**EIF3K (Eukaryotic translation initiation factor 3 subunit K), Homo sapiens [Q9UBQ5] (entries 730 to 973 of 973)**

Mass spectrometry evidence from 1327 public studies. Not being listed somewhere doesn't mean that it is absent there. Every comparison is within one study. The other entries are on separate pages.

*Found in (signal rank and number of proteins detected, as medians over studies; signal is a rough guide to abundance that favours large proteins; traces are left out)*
medulla oblongata; rank 1800 of 2900 (1 study)
prostate tumor orthograft (Homo sapiens with Mus musculus); rank 1900 of 3000 (1 study)
renal proximal tubular epithelial cells; rank 3000 of 7500 (1 study)
liver spheroids; rank 2700 of 5900 (1 study)
temporal lobe; rank 2200 of 3800 (1 study)
substantia nigra; rank 2500 of 5000 (2 studies, 2300 to 2800)
giant cell tumor of bone cells; rank 3000 of 7000 (1 study)
CA1 region of hippocampus; rank 2600 of 5300 (1 study)
sonicate fluid; rank 1900 of 2700 (1 study)
medulloblastoma tumor; rank 3300 of 8300 (1 study)
muscle-tendon tissue; rank 2000 of 3000 (1 study)
kidney cortex; rank 2500 of 4600 (2 studies, 1700 to 3300)
Huh7 cells (Homo sapiens with SARS coronavirus); rank 3000 of 6500 (1 study)
iPSC-derived dopaminergic neurons; rank 3500 of 8800 (1 study)
urothelial tumor cells; rank 2300 of 3700 (1 study)
hippocampal graft (Homo sapiens with Mus musculus); rank 3300 of 7600 (1 study)
HLE-B3 cells; rank 2600 of 4600 (1 study)
nasal mucosa; rank 2400 of 4000 (1 study)
brainstem; rank 2400 of 4000 (1 study)
osteosarcoma cells; rank 3200 of 7100 (1 study)
white matter; rank 3100 of 6900 (1 study)
OKF6/TERT1 cells; rank 2500 of 4100 (1 study)
foreskin fibroblasts; rank 2700 of 5100 (2 studies, 930 to 4500)
synovial membrane; rank 3200 of 7000 (1 study)
Purkinje cells; rank 2200 of 3400 (1 study)
HFFF2 cells; rank 3200 of 6700 (1 study)
brain; rank 2700 of 4900 (4 studies, 1500 to 4000)
entorhinal cortex; rank 2700 of 4800 (1 study)
ovarian clear cell carcinoma cells; rank 3100 of 6100 (1 study)
skin-derived mast cells; rank 2500 of 4100 (1 study)
MDA-MB-231-LM2 cells; rank 3000 of 5600 (1 study)
midbrain organoids; rank 2700 of 4400 (2 studies, 1500 to 3900)
kidney tubulointerstitium; rank 3400 of 6800 (1 study)
urothelial tumoroids; rank 2500 of 3800 (1 study)
OV231 cells; rank 3500 of 7200 (1 study)
PEO1 cells; rank 3300 of 6300 (1 study)
JJN-3 cells; rank 3900 of 8400 (1 study)
cerebral cortex; rank 3100 of 5600 (3 studies, 3100 to 3800)
kidney tubules; rank 3000 of 5000 (1 study)
frontal cortex; rank 2800 of 4100 (3 studies, 2100 to 2800)
hippocampus; rank 3000 of 4800 (3 studies, 2900 to 3200)
NCI-H929 cells; rank 4100 of 8500 (1 study)
HaCaT cells (Homo sapiens with Human alphaherpesvirus 1); rank 3300 of 5800 (1 study)
testis; rank 3400 of 5700 (1 study)
LNCaP AI cells; rank 3600 of 6700 (1 study)
prefrontal cortex; rank 4100 of 8500 (1 study)
bronchoalveolar lavage fluid; rank 3100 of 4600 (1 study)
proximal tubular epithelial cells; rank 3700 of 6400 (1 study)
pleura; rank 3600 of 5500 (1 study)
metastatic pancreatic ductal adenocarcinoma tumor; rank 4200 of 7000 (1 study)
embryoid bodies; rank 4400 of 7200 (1 study)
thoracic aorta; rank 4700 of 6800 (1 study)
THP-1 macrophages (Homo sapiens with Vaccinia virus); rank 5000 of 7200 (1 study)

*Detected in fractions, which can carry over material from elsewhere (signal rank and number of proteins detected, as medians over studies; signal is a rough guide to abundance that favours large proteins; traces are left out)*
HEK293F cells, sucrose cushion pellet; rank 180 of 2000 (1 study)
IMR-90 cells, soluble fraction; rank 410 of 7100 (1 study)
HEK293F cells, cytosol; rank 280 of 2900 (1 study)
BLaER1 cells, chromatin; rank 390 of 4800 (1 study)
rhabdomyosarcoma cells, membranes; rank 440 of 4500 (1 study)
U2OS cells, microtubule-enriched residue; rank 350 of 2800 (1 study)
P493-6 cells, membranes; rank 350 of 2700 (1 study)
MDA-MB-231 cells, sheddome supernatant; rank 330 of 2100 (1 study)
BEAS-2B cells, cytoplasm; rank 470 of 3800 (1 study)
BEAS-2B cells, nucleus; rank 480 of 3600 (1 study)
HEK293 cells, cytosol; rank 480 of 3500 (1 study)
THP-1 cells, culture medium; rank 370 of 2000 (1 study)
mammary epithelial cells, ribosomes; rank 250 of 880 (1 study)
MDA-MB-231 cells, cytosol; rank 550 of 4200 (1 study)
IMR-90 cells, insoluble fraction; rank 740 of 7300 (1 study)
HEK293 cells, nucleoplasm; rank 560 of 4000 (1 study)
HEK293 cells, Sarkosyl-soluble fraction; rank 520 of 3300 (1 study)
Huh7 cells, polysomes; rank 300 of 1100 (1 study)
MDA-MB-231 cells, nucleus; rank 630 of 4600 (1 study)
MHCCLM3 cells, extracellular vesicles; rank 360 of 1500 (1 study)
iPSC-derived cardiac fibroblast matrix, decellularized extracellular matrix; rank 720 of 5700 (1 study)
Expi293F cells, extracellular vesicles; rank 530 of 2900 (1 study)
vascular smooth muscle cells, extracellular vesicles; rank 640 of 3900 (1 study)
apoptotic bodies, extracellular vesicles; rank 490 of 2200 (1 study)
engineered vascular tissue, soluble extract; rank 1000 of 8100 (1 study)
A549 cells, nucleus; rank 460 of 1500 (1 study)
HCT116 cells, cytoplasm; rank 640 of 3000 (2 studies, 430 to 840)
foreskin fibroblasts, cytoplasm; rank 910 of 5900 (1 study)
HEK293F cells, cytoplasm; rank 900 of 5700 (1 study)
Jurkat cells, nucleus; rank 540 of 1900 (1 study)
HCT116 cells, culture medium; rank 620 of 2400 (2 studies, 520 to 720)
A549 cells, early endosomes (Homo sapiens with Influenza A virus); rank 1100 of 7400 (1 study)
HCT116 cells, nucleus; rank 700 of 2900 (2 studies, 510 to 900)
HEK293 cells, soluble fraction; rank 860 of 4300 (1 study)
MRC-5 cells, membranes; rank 690 of 2800 (1 study)
HEK293F cells, microsomes; rank 810 of 3500 (1 study)
myoblasts, membranes; rank 770 of 3000 (1 study)
C-33 A cells, cytoplasm; rank 680 of 2300 (1 study)
T128 cells, cell surface; rank 760 of 2800 (1 study)
MIA PaCa-2 cells, culture medium; rank 740 of 2500 (1 study)
A549 cells, late endosomes (Homo sapiens with Influenza A virus); rank 1300 of 7200 (1 study)
LNCaP cells, extracellular vesicles; rank 950 of 3800 (1 study)
HEK293 cells, mitochondria; rank 1300 of 7000 (2 studies, 920 to 1700)
fibroblasts, organelles (Homo sapiens with Murine respirovirus); rank 1300 of 6700 (1 study)
fibroblasts, organelles; rank 1300 of 6700 (1 study)
HUVEC, culture medium; rank 880 of 3100 (1 study)
Jurkat cells, extracellular vesicles; rank 1000 of 4100 (2 studies, 750 to 1300)
H1299 cells, nuclear inclusions; rank 920 of 3300 (1 study)
NBL-S cells, plasma membrane; rank 1100 of 4800 (1 study)
naive pluripotent stem cells, chromatin; rank 1300 of 5600 (1 study)
neuroblastoma xenograft, plasma membrane; rank 1200 of 4400 (1 study)
NGP cells, plasma membrane; rank 1400 of 5500 (1 study)
K562 cells, NP-40-soluble fraction; rank 1400 of 5400 (1 study)
fibroblasts, cytosol; rank 1500 of 6100 (1 study)
SK-N-BE(2)-C cells, plasma membrane; rank 1300 of 4900 (1 study)
fibroblasts, cytosol (Homo sapiens with Murine respirovirus); rank 1500 of 5900 (1 study)
IMR-5 cells, plasma membrane; rank 1300 of 4500 (1 study)
SH-SY5Y cells, plasma membrane; rank 1300 of 4600 (1 study)
RPE1 cells, chromatin; rank 1400 of 4600 (1 study)
engineered vascular tissue, ECM-enriched extract (guanidine); rank 2100 of 7800 (1 study)

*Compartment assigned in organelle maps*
nucleus; THP-1 cells, HCT116 cells, CFBE41o- cells

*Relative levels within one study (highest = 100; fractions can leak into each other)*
HCC1599 cells 100, MDA-MB-231 cells 72, HCC1937 cells 68, MDA-MB-468 cells 67, down to MDA-MB-453 cells 51
induced pluripotent stem cells 100, neural progenitor cells 49, cortical neurons 23
PLB-985 cells 100, SD-1 cells 94, THP-1 cells 94, EOL-1 cells 89, down to ME-1 cells 48
fractions of trophectoderm stem cells: whole 100, nanovesicles 53, extracellular vesicles 44
PANC-1 cells 100, SW1990 cells 93, AsPC-1 cells 71, HPAC cells 59, down to MIA PaCa-2 cells 21
PANC-1 cells 100, PANC-1 and stellate cell co-culture 74
PANC-1 cells 100, PANC-1 and stellate cell co-culture 79, pancreatic stellate cells 27
bone marrow reticulocytes 100, reticulocytes 19
fractions of neural stem cells: cytosol 100, whole 92, nucleus 37
fractions of HEK293T cells: whole 100, microsomes 82, REEP5-positive ER membrane vesicles 20

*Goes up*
PeS-9 (4 µM, 48 h) vs DMSO vehicle — human 22Rv1 prostate cancer cells — 1.7x (n=3)
interferon alpha (500 U/mL, 16 h) vs untreated, in eGFP-expressing cells — human A549 cells with doxycycline-induced expression of a V5-tagged protein — 1.8x (n=3)
EBV infection (2 days) vs uninfected — primary B cells isolated from human peripheral blood and cultured — 1.3x (n=3)
7 days storage vs immediate processing, citrate tube — large extracellular vesicles isolated from blood plasma of healthy adults — quantified only in Citrate 7 d (n=3)
bone marrow (immature) reticulocytes vs circulating reticulocytes — human bone marrow reticulocytes vs human circulating reticulocytes isolated from peripheral blood — 4x (n=4)
heat shock vs control — crude chromatin fraction of human HEK293 cells — 3.5x (n=3)
heat shock followed by recovery vs control — crude chromatin fraction of human HEK293 cells — 3.2x (n=3)
TSPAN3 overexpression vs CD63 overexpression — extracellular vesicles from human HEK-293T cells — 2.1x (n=3)
MG132 vs DMSO in cysteine-free medium — human HEK293T cells — 2.2x (n=4)
follistatin vs untreated — human embryonic stem cell-derived skeletal muscle myotubes (GENEA016 line) differentiated in culture — 1.8x (n=3)
iPSC 201B7 vs parental dermal fibroblasts — human induced pluripotent stem cells 201B7 vs human dermal fibroblasts HDF1388 in culture — 1.7x (n=3)
TNFα and IL-1β stimulation (14 days) vs unstimulated — small extracellular vesicles from the supernatant of human iPSC-derived astrocytes — 1.8x (n=5)
imatinib-resistant ImR vs parental K562, both drug-free — human K562 chronic myeloid leukemia cells and their imatinib-resistant derivative ImR — 1.9x (n=4)
cisplatin-induced drug-resistant cells vs parental — single human PC3 prostate cancer cells — 2.5x (n=72)
reconditioning with whole blood vs decellularized — tissue-engineered human veins — 1.3x (n=15)

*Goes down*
ITM2B knockdown vs control — migrasomes purified from human 786-O renal carcinoma cells — 1.5x (n=3)
RTCB knockout vs non-targeting control, both pre-treated with interferon alpha — human A549 lung adenocarcinoma cells pre-treated with interferon alpha — 1.7x (n=4)
day 70 vs day 0 of differentiation — human cerebral organoids derived from stem cells — 1.3x (n=4)
day 120 vs day 0 of differentiation — human cerebral organoids derived from stem cells — 1.4x (n=4)
neurons vs neural progenitor cells — cortical neurons differentiated from human induced pluripotent stem cells vs neural progenitor cells differentiated from human induced pluripotent stem cells — 2x (n=6)
STM METTL3 inhibitor vs DMSO — cultured human cells — 1.3x (n=4)
30 days of differentiation vs undifferentiated stem cells — human neocortex-derived neuroepithelial stem cell cultures — 1.6x (n=3)
60 days of differentiation vs undifferentiated stem cells — human neocortex-derived neuroepithelial stem cell cultures — 1.6x (n=3)
90 days of differentiation vs undifferentiated stem cells — human neocortex-derived neuroepithelial stem cell cultures — 1.8x (n=3)
120 days of differentiation vs undifferentiated stem cells — human neocortex-derived neuroepithelial stem cell cultures — 2x (n=2)
Barrett's esophagus vs normal esophagus — esophageal biopsies from humans — 1.6x (n=5)
neoplastic parenchyma vs histologically healthy acinar parenchyma — microdissected parenchymal regions of pancreas from pancreatic ductal adenocarcinoma patients — 1.7x (n=9)
HSV-1 RF (3 h) vs mock — nuclear fraction of primary human foreskin fibroblasts — 1.8x (n=3)
MRPS27 knockout vs wild type — human HEK293 cells — 1.6x (n=4)
day 12 of hepatogenic differentiation vs day 0 undifferentiated — human induced pluripotent stem cells undergoing hepatogenic differentiation — 2.5x (n=4)
day 12 of HC3X differentiation vs day 0 undifferentiated — human induced pluripotent stem cells undergoing hepatogenic differentiation — 2.6x (n=4)
day 20 of HC3X differentiation vs day 0 undifferentiated — human induced pluripotent stem cells undergoing hepatogenic differentiation — 2.9x (n=4)
induced hepatocytes vs iPSCs, both control — induced hepatocytes differentiated from human iPSCs in culture vs human induced pluripotent stem cells — 2.2x (n=5)
Ngn2-induced neurons (18 days) vs hiPSCs — human hiPSC-derived Ngn2-induced neurons vs human hiPSCs — 3.6x (n=2)
day 8 vs day 0 of neuronal differentiation — H9 human embryonic stem cells differentiating into induced neurons by NGN2 induction — 1.8x (n=2)
day 10 vs day 0 of neuronal differentiation — H9 human embryonic stem cells differentiating into induced neurons by NGN2 induction — 1.6x (n=2)
day 12 vs day 0 of neuronal differentiation — H9 human embryonic stem cells differentiating into induced neurons by NGN2 induction — 1.5x (n=2)
9 days of differentiation vs undifferentiated iPSCs — human iPSC-derived NGN2-induced glial-free excitatory neurons (igNeurons) differentiated from iPSCs — 2.6x (n=3)
day 40 neurons vs undifferentiated iPSCs — human iPSC-derived NGN2-induced glial-free excitatory neurons (igNeurons) differentiated from iPSCs — 3.7x (n=3)
day 7 of neuronal induction vs undifferentiated iPSCs — human iPSC-derived cells carrying doxycycline-inducible NGN2, cultured feeder-free — 1.7x (n=3)
day 14 of neuronal induction vs undifferentiated iPSCs — human iPSC-derived cells carrying doxycycline-inducible NGN2, cultured feeder-free — 2.3x (n=3)
day 7 of neuronal differentiation vs undifferentiated iPSCs — human KOLF2.1J iPSCs differentiated into neurons in culture — 3.5x (n=5)
day 10 of neuronal differentiation vs undifferentiated iPSCs — human KOLF2.1J iPSCs differentiated into neurons in culture — 3.4x (n=5)
day 14 of neuronal differentiation vs undifferentiated iPSCs — human KOLF2.1J iPSCs differentiated into neurons in culture — 3.1x (n=5)
day 21 of neuronal differentiation vs undifferentiated iPSCs — human KOLF2.1J iPSCs differentiated into neurons in culture — 2.8x (n=5)
day 28 of neuronal differentiation vs undifferentiated iPSCs — human KOLF2.1J iPSCs differentiated into neurons in culture — 5.5x (n=5)
day 5 vs day 0 of doxycycline-induced NGN3 differentiation — human NGN3-inducible iPSC-derived neurons (NGN3m line) differentiated in culture — 2.1x (n=3)
day 5 vs day 3 of doxycycline-induced NGN3 differentiation — human NGN3-inducible iPSC-derived neurons (NGN3m line) differentiated in culture — 2x (n=3)
day 4 of differentiation vs day 0 iPSCs — human Ff-I01 iPSCs differentiated into hepatocyte-like cells in 2D culture — 1.8x (n=2)
day 7 of differentiation vs day 0 iPSCs — human Ff-I01 iPSCs differentiated into hepatocyte-like cells in 2D culture — 2.9x (n=3)
day 9 of differentiation vs day 0 iPSCs — human Ff-I01 iPSCs differentiated into hepatocyte-like cells in 2D culture — 2.6x (n=3)
day 11 of differentiation vs day 0 iPSCs — human Ff-I01 iPSCs differentiated into hepatocyte-like cells in 2D culture — 2.7x (n=3); this study has 3 more such comparisons
HSP90beta knockout vs empty vector — human K562 cells — 1.5x (n=5)
differentiation day 4 (96 h) vs proliferating myoblasts (day -1) — immortalized human KM155C25 skeletal muscle satellite cells — 1.5x (n=3)
day 15 of differentiation vs day 0, wild type — human LUHMES cells differentiated towards neurons in culture — 2.3x (n=3)
M2 macrophages vs monocytes — monocyte-derived myeloid cells from healthy human blood donors vs monocytes from healthy human blood donors — 2.5x (n=3)
palbociclib (7 days) vs DMSO, in serum-containing medium — human MDA-MB-231 breast cancer cells — 1.5x (n=2)
differentiation medium vs proliferation medium — immortalized human skeletal muscle cells (7304.1 line) in differentiation medium vs immortalized human skeletal muscle cells (7304.1 line) in proliferation medium — 1.6x (n=3)
neural progenitor cells vs pluripotent stem cells — neural progenitor cells differentiated from human induced pluripotent stem cells vs human induced pluripotent stem cells — 2x (n=6)
day 21 neural stem cells vs day 0 iPSCs — 3D neural stem cell spheroids derived from human SBAD2 iPSCs by neural induction vs human SBAD2 induced pluripotent stem cells — 1.7x (n=5)
500 nM brequinar (7 days) vs DMSO — human PaTu-8902 pancreatic cancer cells — 1.3x (n=3)
5 uM brequinar (7 days) vs DMSO — human PaTu-8902 pancreatic cancer cells — 1.4x (n=3)
day 3 vs day 0 of neuronal induction, 2D culture — human ReNcell neural stem cells differentiated into neurons — 1.4x (n=2)
day 8 vs day 0 of neuronal induction, 2D culture — human ReNcell neural stem cells differentiated into neurons — 1.5x (n=2)
day 18 vs day 0 of neuronal induction, 2D culture — human ReNcell neural stem cells differentiated into neurons — 1.5x (n=2)
day 8 vs day 0 of neuronal induction, 3D culture — human ReNcell neural stem cells differentiated into neurons — 1.3x (n=2)
day 18 vs day 0 of neuronal induction, 3D culture — human ReNcell neural stem cells differentiated into neurons — 1.4x (n=2)
vemurafenib-resistant vs vemurafenib-sensitive parental cells — human RKO colon carcinoma cells — 1.9x (n=7)
differentiated vs undifferentiated, wild type — human SH-SY5Y neuroblastoma cells — 1.7x (n=3)
retinoic acid in 3% FBS for 6 days vs undifferentiated — human SH-SY5Y neuroblastoma cells — 1.8x (n=3)
oxaliplatin vs untreated, both with OGT knockdown — human SW620 colorectal cancer cells — 6.3x (n=3)
SW620 vs SW480 cells — human SW620 colorectal adenocarcinoma cells vs human SW480 colorectal adenocarcinoma cells — 1.3x (n=3)
H2O2 (60 min) vs untreated — chromatin fraction of human U2OS cells — 1.5x (n=4)

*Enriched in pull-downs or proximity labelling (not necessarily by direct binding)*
HA-SARS-CoV ORF9b pull-down vs control pull-down — anti-HA pull-downs from human A549 cells expressing HA-tagged viral proteins — 4.7x (n=4)
Nsp1 pull-down vs control pull-down — affinity purifications from human cells expressing SARS-CoV-2 Nsp1 — 82x (n=3)
IL-12alpha co-IP vs empty vector, both UV-irradiated — co-immunoprecipitates from transfected human cells — 2.8x (n=3)
IL-23alpha co-IP vs empty vector, both UV-irradiated — co-immunoprecipitates from transfected human cells — 3.3x (n=3)
Sid bait pull-down vs resin without bait, monensin-treated cells — Sid-bait resin pull-downs from human cultured cells — 3x (n=3)
biotin labeling vs no biotin, both after bafilomycin A1 pretreatment — streptavidin pull-downs from human cells expressing miniTurbo-OPTN-GFP — 7.9x (n=4)
Ub-ADPr probe pull-down vs Ub75 control probe, without H2O2 — streptavidin pull-downs of biotinylated ubiquitin probes from human cell lysate — quantified only in Ub-ADPr no H2O2 (n=3)
SpCas9-Flag pull-down vs negative control pull-down — anti-FLAG pull-downs from human DU145 cells — 5.3x (n=3)
anti-Protrudin immunoprecipitation vs no-antibody control — immunoprecipitates from DSP-crosslinked human HCT116 cells — 4.7x (n=3)
COX4-FLAG pull-down vs untagged control — anti-FLAG pull-downs from human HEK293 cells — 4.1x (n=3)
TurboID-RNF10 (24 h) pull-down vs TurboID-eGFP (6 h induction) pull-down — streptavidin pull-downs of biotinylated proteins from human HEK293 Flp-In cells expressing TurboID-RNF10 vs streptavidin pull-downs of biotinylated proteins from human HEK293 Flp-In cells expressing TurboID-eGFP — 2x (n=3)
StrepII-GIGYF2 pull-down vs mock transfection beads — StrepII pull-downs from human HEK293T cells — 2.9x (n=3)
StrepII-GIGYF2 pull-down with RNase A vs mock transfection beads — StrepII pull-downs from human HEK293T cells — 6x (n=3)
StrepII-GIGYF2 pull-down from spliceostatin A-treated cells vs mock transfection beads — StrepII pull-downs from human HEK293T cells — 2.8x (n=3)
HA-PRRC2B long pull-down vs HA-mCherry control — anti-HA pull-downs from human HEK293T cells transiently expressing HA-tagged proteins — 79x (n=4)
HA-PRRC2B short pull-down vs HA-mCherry control — anti-HA pull-downs from human HEK293T cells transiently expressing HA-tagged proteins — 28x (n=4)
GFP-WDFY2 pull-down vs GFP alone — GFP-Trap pull-downs from human hTERT-RPE1 cells stably expressing GFP-WDFY2 vs GFP-Trap pull-downs from human hTERT-RPE1 cells stably expressing GFP — quantified only in GFP-WDFY2 (n=3)
anti-BOLL pull-down vs IgG control pull-down — immunoprecipitates from oocyte-like cells differentiated from human H9 embryonic stem cells with BMP4 and BOLL overexpression — 2.8x (n=2)
TwinStrep-CCT1 pull-down vs mock translation — StrepTactin pull-downs from in vitro translation reactions in rabbit reticulocyte lysate — quantified only in CCT1 bait (n=3)
LAMTOR1-GFP pull-down vs GFP alone, in USP32 wild-type cells — GFP-Trap pull-downs from transfected human RPE-1 cells — 7.4x (n=3)
APEX2-CCNF biotinylation with biotin-phenol vs without biotin-phenol — streptavidin pull-downs from human SH-SY5Y cells stably expressing myc-APEX2-CCNF — 3.3x (n=3)
poly(I:C) vs poly(C) — nucleic acid affinity pull-downs from lysates of human THP-1 cells — 2.2x (n=4)
5' cap0 dsRNA vs 5' hydroxyl dsRNA — nucleic acid affinity pull-downs from lysates of human THP-1 cells — quantified only in dsRNA-CAP0 (n=4)

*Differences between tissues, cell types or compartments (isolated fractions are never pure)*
primary adipocytes vs stromal vascular fraction — Homo sapiens — 2x lower (n=7)
immune-enriched vs tumor-enriched cellular neighborhood — archival FFPE triple-negative breast cancer tissue, laser-microdissected cellular neighborhoods — 1.8x lower (n=4)
P1 subpopulation vs unfractionated bulk sEVs — Homo sapiens cardiac progenitor cells extracellular vesicles — 2.1x lower (n=4)
nucleus vs cytosol, resting cells — Homo sapiens CD4+ T cells — 2x lower (n=3)
membrane/organelle fraction vs cytosol, resting cells — Homo sapiens CD4+ T cells — 2x lower (n=3)
isolated cerebral vessels vs bulk cortical tissue — cortical brain tissue of healthy adult humans — 2.3x higher (n=4)
supermeres vs extracellular vesicle pellet, 3D culture — conditioned medium of human DiFi colorectal cancer cells — 11x lower (n=3)
nuclear fraction vs cytoplasmic fraction — Homo sapiens HEK293F cells — 3.1x lower (n=4)
KURAMOCHI vs OVSAHO cells — Homo sapiens — 1.6x lower (n=6)
KURAMOCHI vs NIHOVCAR3 cells — Homo sapiens — 1.8x lower (n=6)
MCF-7 vs HEK293 cells — Homo sapiens — 2.1x lower (n=3)
nucleus vs whole cell input — human neural stem cells — 2.4x lower (n=4)
nucleus vs cytosol — human neural stem cells — 2.7x lower (n=4)
SCC-25 cells vs HSC-6 cells — Homo sapiens — 1.7x higher (n=3)
small extracellular vesicles vs cell lysate — human SW480 colorectal cancer cells — 2.4x lower (n=3)
extracellular vesicles vs whole cell lysate — Homo sapiens trophectoderm stem cells — 2.1x lower (n=6)

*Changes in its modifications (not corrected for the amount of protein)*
K140 ubiquitylation (GlyGly on lysine) (Q9UBQ5): atrial fibrillation vs sinus rhythm — left atrial appendage tissue of patients undergoing cardiac valve surgery — 1.6x higher (n=3)
K199 ubiquitination (GlyGly-Lys) (Q9UBQ5): SARS-CoV-2 infection (24 h) vs mock — human A549-ACE2 cells — 2.2x lower (n=4)
S217 phosphorylation (Q9UBQ5): DYRK1A(WT)-SFB overexpression vs parental — human RPE-1 retinal pigment epithelial cells — 1.7x lower (n=4)
S217 phosphorylation (Q9UBQ5): kinase-dead DYRK1A(K188R)-SFB vs wild-type DYRK1A-SFB overexpression — human RPE-1 retinal pigment epithelial cells — 1.5x higher (n=4)
S217 phosphorylation (Q9UBQ5): ionizing irradiation vs untreated, urea lysis — human U2OS osteosarcoma cells — 3.1x higher (n=3)
S217 phosphorylation (Q9UBQ5): ionizing irradiation vs untreated, RNA-Bee lysis — human U2OS osteosarcoma cells — 4.1x higher (n=3)
T28 phosphorylation (Q9UBQ5): SCF (8 min) vs untreated — human skin-derived mast cells cultured from skin — 1.7x lower (n=3)
T28 phosphorylation (Q9UBQ5): SCF (8 min) vs untreated — human skin-derived mast cells cultured from foreskin tissue — 1.7x lower (n=3)